Dihydrolipoamide acetyltransferase component of pyruvate dehydrogenase complex (Pdhx) in Mesocricetus auratus

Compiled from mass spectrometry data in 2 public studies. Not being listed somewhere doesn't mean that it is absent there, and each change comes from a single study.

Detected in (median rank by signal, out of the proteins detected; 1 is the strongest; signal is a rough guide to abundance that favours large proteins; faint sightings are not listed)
inferior colliculus; rank 310 of 5000 (1 study)
BHK-21 cells; rank 1900 of 7000 (1 study)

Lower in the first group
4 °C cold exposure vs 37 °C, in hamster BHK-21 fibroblast cells: 1.5x (n=4)